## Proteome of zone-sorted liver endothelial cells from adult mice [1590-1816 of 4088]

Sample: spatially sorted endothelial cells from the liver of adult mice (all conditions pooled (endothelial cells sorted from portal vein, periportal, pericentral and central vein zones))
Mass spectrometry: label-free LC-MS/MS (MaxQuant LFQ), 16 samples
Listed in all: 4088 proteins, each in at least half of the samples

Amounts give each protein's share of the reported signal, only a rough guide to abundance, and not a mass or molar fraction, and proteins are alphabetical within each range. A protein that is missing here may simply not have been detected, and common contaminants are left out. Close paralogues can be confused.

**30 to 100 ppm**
Gene name	Accession	Protein name
Acbd3	Q8BMP6	Golgi resident protein GCP60
Acot2/Acot1	Q9QYR9	Acyl-coenzyme A thioesterase 2, mitochondrial
Acp5	Q05117	Tartrate-resistant acid phosphatase type 5
Acsl4	Q9QUJ7	Long-chain-fatty-acid--CoA ligase 4
Actr10	Q9QZB7	Actin-related protein 10
Adgrl4	Q923X1	Adhesion G protein-coupled receptor L4
Adprh	P54923	ADP-ribosylhydrolase ARH1
Agpat5	Q9D1E8	1-acyl-sn-glycerol-3-phosphate acyltransferase epsilon
Ahctf1	Q8CJF7	Protein ELYS
Ak2	Q9WTP6	Adenylate kinase 2, mitochondrial
Akr1b7	P21300	Aldo-keto reductase family 1 member B7
Aldh16a1	Q571I9	Aldehyde dehydrogenase family 16 member A1
Amdhd2	Q8JZV7	N-acetylglucosamine-6-phosphate deacetylase
Anapc1	P53995	Anaphase-promoting complex subunit 1
Ap3m1	Q9JKC8	AP-3 complex subunit mu-1
Apex1	P28352	DNA repair nuclease/redox regulator APEX1
Apoe	P08226	Apolipoprotein E
Aqr	Q8CFQ3	RNA helicase aquarius
Arhgap23	Q69ZH9	Rho GTPase-activating protein 23
Arhgap29	Q8CGF1	Rho GTPase-activating protein 29
Arhgap35	Q91YM2	Rho GTPase-activating protein 35
Arl1	P61211	ADP-ribosylation factor-like protein 1
Ass1	P16460	Argininosuccinate synthase
Atg7	Q9D906	Ubiquitin-like modifier-activating enzyme ATG7
Atxn2l	Q7TQH0	Ataxin-2-like protein
B2m	P01887	Beta-2-microglobulin
Bclaf1	Q8K019	Bcl-2-associated transcription factor 1
Birc6	O88738	Dual E2 ubiquitin-conjugating enzyme/E3 ubiquitin-protein ligase BIRC6
Bpnt1	Q9Z0S1	3'(2'),5'-bisphosphate nucleotidase 1
Bst2	Q8R2Q8	Bone marrow stromal antigen 2
Bzw1	Q9CQC6	eIF5-mimic protein 2
Ca2	P00920	Carbonic anhydrase 2
Cacybp	Q9CXW3	Calcyclin-binding protein
Camk1	Q91YS8	Calcium/calmodulin-dependent protein kinase type 1
Casp6	O08738	Caspase-6
Cdh5	P55284	Cadherin-5
Celf1	P28659	CUGBP Elav-like family member 1
Cert1	Q9EQG9	Ceramide transfer protein
Cnbp	P53996	CCHC-type zinc finger nucleic acid binding protein
Coasy	Q9DBL7	Bifunctional coenzyme A synthase
Col4a2	P08122	Collagen alpha-2(IV) chain
Comt	O88587	Catechol O-methyltransferase
Cops6	O88545	COP9 signalosome complex subunit 6
Cops7a	Q9CZ04	COP9 signalosome complex subunit 7a
Cox4i1	P19783	Cytochrome c oxidase subunit 4 isoform 1, mitochondrial
Cryzl1	Q921W4	Quinone oxidoreductase-like protein 1
Csad	Q9DBE0	Cysteine sulfinic acid decarboxylase
Csde1	Q91W50	Cold shock domain-containing protein E1
Ctbs	Q8R242	Di-N-acetylchitobiase
Ctdp1	Q7TSG2	RNA polymerase II subunit A C-terminal domain phosphatase
Ctsc	P97821	Dipeptidyl peptidase 1
Cul1	Q9WTX6	Cullin-1
Ddi2	A2ADY9	Protein DDI1 homolog 2
Dlg1	Q811D0	Disks large homolog 1
Dnajc8	Q6NZB0	DnaJ homolog subfamily C member 8
Dnmbp	Q6TXD4	Dynamin-binding protein
Dpp8	Q80YA7	Dipeptidyl peptidase 8
Dtx3l	Q3UIR3	E3 ubiquitin-protein ligase DTX3L
Ech1	O35459	Delta(3,5)-Delta(2,4)-dienoyl-CoA isomerase, mitochondrial
Eif2s2	Q99L45	Eukaryotic translation initiation factor 2 subunit 2
Eif3m	Q99JX4	Eukaryotic translation initiation factor 3 subunit M
Emilin1	Q99K41	EMILIN-1
Epb41	P48193	Protein 4.1
Erbin	Q80TH2	Erbin
Ermp1	Q3UVK0	Endoplasmic reticulum metallopeptidase 1
Erp29	P57759	Endoplasmic reticulum resident protein 29
Exoc6b	A6H5Z3	Exocyst complex component 6B
F11r	O88792	Junctional adhesion molecule A
Faf2	Q3TDN2	FAS-associated factor 2
Fam114a1	Q9D281	Protein Noxp20
Fam114a2	Q8VE88	Protein FAM114A2
Farp1	F8VPU2	FERM, ARHGEF and pleckstrin domain-containing protein 1
Fkbp8	O35465	Peptidyl-prolyl cis-trans isomerase FKBP8
Fmnl2	A2APV2	Formin-like protein 2
Fuca1	Q99LJ1	Tissue alpha-L-fucosidase
Fxr1	Q61584	RNA-binding protein FXR1
Fyco1	Q8VDC1	FYVE and coiled-coil domain-containing protein 1
G6pdx	Q00612	Glucose-6-phosphate 1-dehydrogenase X
Galnt2	Q6PB93	Polypeptide N-acetylgalactosaminyltransferase 2
Garre1	Q8C5X1	Granule associated Rac and RHOG effector 1
Gata4	Q08369	Transcription factor GATA-4
Gbp3	Q61107	Guanylate-binding protein 3
Gga1	Q8R0H9	ADP-ribosylation factor-binding protein GGA1
Gmppb	Q8BTZ7	Mannose-1-phosphate guanylyltransferase catalytic subunit beta
Golga2	Q921M4	Golgin subfamily A member 2
Gphn	Q8BUV3	Gephyrin
Gps1	Q99LD4	COP9 signalosome complex subunit 1
Gpx4	O70325	Phospholipid hydroperoxide glutathione peroxidase GPX4
Gsk3b	Q9WV60	Glycogen synthase kinase-3 beta
Gtpbp1	O08582	GTP-binding protein 1
Hdgfl2	Q3UMU9	Hepatoma-derived growth factor-related protein 2
Hdgfl3	Q9JMG7	Hepatoma-derived growth factor-related protein 3
Heatr5a	Q5PRF0	HEAT repeat-containing protein 5A
Hibadh	Q99L13	3-hydroxyisobutyrate dehydrogenase, mitochondrial
Hmgcl	P38060	Hydroxymethylglutaryl-CoA lyase, mitochondrial
Hnrnph3	D3YWT1	Heterogeneous nuclear ribonucleoprotein H3
Idh3g	P70404	Isocitrate dehydrogenase [NAD] subunit gamma 1, mitochondrial
Igfbp7	Q61581	Insulin-like growth factor-binding protein 7
Ipo9	Q91YE6	Importin-9
Irag2	Q60664	Inositol 1,4,5-triphosphate receptor associated 2
Itga8	A2ARA8	Integrin alpha-8
Kdm1a	Q6ZQ88	Lysine-specific histone demethylase 1A
Kpna1	Q60960	Importin subunit alpha-5
Lama4	P97927	Laminin subunit alpha-4
Lap3	Q9CPY7	Cytosol aminopeptidase
Lgals8	Q9JL15	Galectin-8
Lgmn	O89017	Legumain
Lrrc57	Q9D1G5	Leucine-rich repeat-containing protein 57
Man1a1	P45700	Mannosyl-oligosaccharide 1,2-alpha-mannosidase IA
Manf	Q9CXI5	Mesencephalic astrocyte-derived neurotrophic factor
Map2k4	P47809	Dual specificity mitogen-activated protein kinase kinase 4
Map4k5	Q8BPM2	Mitogen-activated protein kinase kinase kinase kinase 5
Mapre2	Q8R001	Microtubule-associated protein RP/EB family member 2
Mars1	Q68FL6	Methionine--tRNA ligase, cytoplasmic
Mbnl2	Q8C181	Muscleblind-like protein 2
Mcc	G3UW40	Mutated in colorectal cancers
Mcm2	P97310	DNA replication licensing factor MCM2
Mcm4	P49717	DNA replication licensing factor MCM4
Mcm6	P97311	DNA replication licensing factor MCM6
Mpi	Q924M7	Mannose-6-phosphate isomerase
Msrb3	Q8BU85	Methionine-R-sulfoxide reductase B3, mitochondrial
Mtmr6	Q8VE11	Phosphatidylinositol-3,5-bisphosphate 3-phosphatase MTMR6
Myg1	Q9JK81	MYG1 exonuclease
Ncbp1	Q3UYV9	Nuclear cap-binding protein subunit 1
Ndufa8	Q9DCJ5	NADH dehydrogenase [ubiquinone] 1 alpha subcomplex subunit 8
Nek9	Q8K1R7	Serine/threonine-protein kinase Nek9
Nfkb2	Q9WTK5	Nuclear factor NF-kappa-B p100 subunit
Nhlrc3	Q8CCH2	NHL repeat-containing protein 3
Nipsnap2	O55126	Protein NipSnap homolog 2
Nmi	O35309	N-myc-interactor
Npc2	Q9Z0J0	NPC intracellular cholesterol transporter 2
Nr2f2/Nr2f1	P43135	COUP transcription factor 2
Nrdc	Q8BHG1	Nardilysin
Nsun2	Q1HFZ0	RNA cytosine C(5)-methyltransferase NSUN2
Nub1	P54729	NEDD8 ultimate buster 1
Nudt21	Q9CQF3	Cleavage and polyadenylation specificity factor subunit 5
Nup153	E9Q3G8	Nuclear pore complex protein Nup153
Nup214	Q80U93	Nuclear pore complex protein Nup214
Ogt	Q8CGY8	UDP-N-acetylglucosamine--peptide N-acetylglucosaminyltransferase 110 kDa subunit
Oxr1	Q4KMM3	Oxidation resistance protein 1
P2rx4	Q9JJX6	P2X purinoceptor 4
Papss1	Q60967	Bifunctional 3'-phosphoadenosine 5'-phosphosulfate synthase 1
Parp9	Q8CAS9	Protein mono-ADP-ribosyltransferase PARP9
Pccb	Q99MN9	Propionyl-CoA carboxylase beta chain, mitochondrial
Pea15	Q62048	Astrocytic phosphoprotein PEA-15
Pfkm	P47857	ATP-dependent 6-phosphofructokinase, muscle type
Pgm5	Q8BZF8	Phosphoglucomutase-like protein 5
Phldb2	Q8K1N2	Pleckstrin homology-like domain family B member 2
Pigs	Q6PD26	GPI-anchor transamidase component PIGS
Pik3c3	Q6PF93	Phosphatidylinositol 3-kinase catalytic subunit type 3
Pitrm1	Q8K411	Presequence protease, mitochondrial
Pkn2	Q8BWW9	Serine/threonine-protein kinase N2
Pofut1	Q91ZW2	GDP-fucose protein O-fucosyltransferase 1
Poldip3	Q8BG81	Polymerase delta-interacting protein 3
Ppfia1	B2RXW8	Ppfia1 protein
Ppp1r2	Q9DCL8	Protein phosphatase inhibitor 2
Ppp2r5e	Q61151	Serine/threonine-protein phosphatase 2A 56 kDa regulatory subunit epsilon isoform
Ppp6c	Q9CQR6	Serine/threonine-protein phosphatase 6 catalytic subunit
Prdx3	P20108	Thioredoxin-dependent peroxide reductase, mitochondrial
Prkaca	P05132	cAMP-dependent protein kinase catalytic subunit alpha
Prkce	P16054	Protein kinase C epsilon type
Prpf3	Q922U1	U4/U6 small nuclear ribonucleoprotein Prp3
Prpf40a	Q9R1C7	Pre-mRNA-processing factor 40 homolog A
Psip1	Q99JF8	PC4 and SFRS1-interacting protein
Psmb10	O35955	Proteasome subunit beta type-10
Psmb8	P28063	Proteasome subunit beta type-8
Q6PIU9	Q6PIU9	Uncharacterized protein FLJ45252 homolog
Ranbp1	P34022	Ran-specific GTPase-activating protein
Rap1a	P62835	Ras-related protein Rap-1A
Rcn3	Q8BH97	Reticulocalbin-3
Reep5	Q60870	Receptor expression-enhancing protein 5
Ripk1	Q60855	Receptor-interacting serine/threonine-protein kinase 1
Robo4	Q8C310	Roundabout homolog 4
Rpl13a	P19253	Large ribosomal subunit protein uL13
Rpl19	P84099	Large ribosomal subunit protein eL19
Rpl26	P61255	Large ribosomal subunit protein uL24
Rpl28	P41105	Large ribosomal subunit protein eL28
Samm50	Q8BGH2	Sorting and assembly machinery component 50 homolog
Sarnp	Q9D1J3	SAP domain-containing ribonucleoprotein
Sccpdh	Q8R127	Saccharopine dehydrogenase-like oxidoreductase
Scp2	P32020	Sterol carrier protein 2
Scrib	Q80U72	Protein scribble homolog
Scyl1	Q9EQC5	N-terminal kinase-like protein
Scyl2	Q8CFE4	SCY1-like protein 2
Sec16a	E9QAT4	Protein transport protein Sec16A
Septin4	P28661	Septin-4
Shmt2	Q9CZN7	Serine hydroxymethyltransferase, mitochondrial
Sin3a	Q60520	Paired amphipathic helix protein Sin3a
Skic3	F8VPK0	Superkiller complex protein 3
Smarcd2	Q99JR8	SWI/SNF-related matrix-associated actin-dependent regulator of chromatin subfamily D member 2
Smchd1	Q6P5D8	Structural maintenance of chromosomes flexible hinge domain-containing protein 1
Snrpa1	P57784	U2 small nuclear ribonucleoprotein A'
Snw1	Q9CSN1	SNW domain-containing protein 1
Sod2	P09671	Superoxide dismutase [Mn], mitochondrial
Srpra	Q9DBG7	Signal recognition particle receptor subunit alpha
Srsf10	Q9R0U0	Serine/arginine-rich splicing factor 10
Srsf6	Q3TWW8	Serine/arginine-rich splicing factor 6
Ssrp1	Q08943	FACT complex subunit SSRP1
Stim2	P83093	Stromal interaction molecule 2
Stom	P54116	Stomatin
Stoml2	Q99JB2	Stomatin-like protein 2, mitochondrial
Strip1	Q8C079	Striatin-interacting protein 1
Stt3b	Q3TDQ1	Dolichyl-diphosphooligosaccharide--protein glycosyltransferase subunit STT3B
Sugt1	Q9CX34	Protein SGT1 homolog
Syap1	Q9D5V6	Synapse-associated protein 1
Taok3	Q8BYC6	Serine/threonine-protein kinase TAO3
Tbl1x	Q9QXE7	F-box-like/WD repeat-containing protein TBL1X
Tf	Q921I1	Serotransferrin
Tgfbrap1	Q3UR70	Transforming growth factor-beta receptor-associated protein 1
Tial1	P70318	Nucleolysin TIAR
Tmtc3	Q8BRH0	Protein O-mannosyl-transferase TMTC3
Tpbgl	Q8C013	Trophoblast glycoprotein-like
Trappc12	Q8K2L8	Trafficking protein particle complex subunit 12
Trnt1	Q8K1J6	CCA tRNA nucleotidyltransferase 1, mitochondrial
Tsn	Q62348	Translin
Uba6	Q8C7R4	Ubiquitin-like modifier-activating enzyme 6
Ube4a	E9Q735	Ubiquitin conjugation factor E4 A
Uqcrfs1	Q9CR68	Cytochrome b-c1 complex subunit Rieske, mitochondrial
Usp15	Q8R5H1	Ubiquitin carboxyl-terminal hydrolase 15
Usp47	Q8BY87	Ubiquitin carboxyl-terminal hydrolase 47
Vps26b	Q8C0E2	Vacuolar protein sorting-associated protein 26B
Wdfy3	Q6VNB8	WD repeat and FYVE domain-containing protein 3
Wdr37	Q8CBE3	WD repeat-containing protein 37
Zfr	O88532	Zinc finger RNA-binding protein
Zmpste24	Q80W54	CAAX prenyl protease 1 homolog
Znf512	Q69Z99	Zinc finger protein 512
Zzef1	Q5SSH7	Zinc finger ZZ-type and EF-hand domain-containing protein 1